**Proteasome subunit alpha type-6-A (PAA1) in Arabidopsis thaliana [O81146]**

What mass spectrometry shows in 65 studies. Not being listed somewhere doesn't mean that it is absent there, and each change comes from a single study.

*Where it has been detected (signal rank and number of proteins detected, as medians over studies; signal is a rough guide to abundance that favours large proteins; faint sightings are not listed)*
embryo [#200 of 1900 (1 study)]
mature pollen [#410 of 3700 (1 study)]
root [#470 of 4800 (7 studies, 160 to 850)]
dry seed [#440 of 2800 (1 study)]
cultured cells [#510 of 3500 (3 studies, 440 to 700)]
seed [#360 of 1400 (3 studies, 310 to 390)]
rosette [#510 of 2500 (5 studies, 440 to 1200)]
cell suspension culture [#750 of 4800 (1 study)]
shoot [#780 of 4100 (6 studies, 290 to 1200)]
seedling [#780 of 3800 (18 studies, middle half 610 to 1000)]
seedling (Arabidopsis thaliana with Actinacidiphila bryophytorum) [#620 of 2400 (1 study)]
whole plant [#950 of 4600 (5 studies, 420 to 1200)]
seedling (Arabidopsis thaliana with Actinacidiphila cocklensis) [#730 of 2400 (1 study)]
leaf [#820 of 2600 (13 studies, middle half 640 to 1000)]
leaf epidermis [#1200 of 3700 (1 study)]
leaf epidermis (Arabidopsis thaliana with Fusarium graminearum) [#1500 of 3600 (1 study)]

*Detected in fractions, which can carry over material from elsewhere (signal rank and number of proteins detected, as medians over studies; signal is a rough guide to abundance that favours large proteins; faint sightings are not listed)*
cell suspension culture, soluble fraction [#450 of 6000 (1 study)]
hypocotyl, cytosol [#520 of 2900 (1 study)]
leaf apoplast, apoplastic fluid [#520 of 1800 (1 study)]

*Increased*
Arabidopsis thaliana plants | nitrogen starvation vs control with nitrogen, in atg7 knockout | 1.5× (n=4)

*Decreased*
leaves of 28-day-old Arabidopsis thaliana plants | pNHP1 line vs wild type | 1.6× (n=3)

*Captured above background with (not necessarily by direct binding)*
affinity purifications from Arabidopsis thaliana seedlings | PAG1 pull-down vs untagged Col-0 control, both without ATP | 430× (n=3)
affinity purifications from Arabidopsis thaliana seedlings | RPT4a pull-down vs untagged Col-0 control, both without ATP | 37× (n=3)
affinity purifications from Arabidopsis thaliana seedlings | RPT4b pull-down vs untagged Col-0 control, both without ATP | 19× (n=3)
affinity purifications from Arabidopsis thaliana seedlings | PAG1 pull-down vs untagged Col-0 control, both with ATP | 140× (n=3)
affinity purifications from Arabidopsis thaliana seedlings | RPT4a pull-down vs untagged Col-0 control, both with ATP | 110× (n=3)
anti-HA immunoprecipitates from Arabidopsis thaliana seedlings | 3HA-FBW2 pull-down vs Col-0 control | 11× (n=4)
anti-HA immunoprecipitates from Arabidopsis thaliana seedlings | 3HA-FBW2 pull-down in ago1-27 mutant vs Col-0 control | 11× (n=4)
anti-GFP pull-downs from 7-day-old Arabidopsis thaliana seedlings expressing AP-3β-GFP vs anti-GFP pull-downs from 7-day-old Arabidopsis thaliana seedlings expressing GFP | AP-3β-GFP pull-down vs GFP alone | quantified only in AP-3β-GFP (n=2)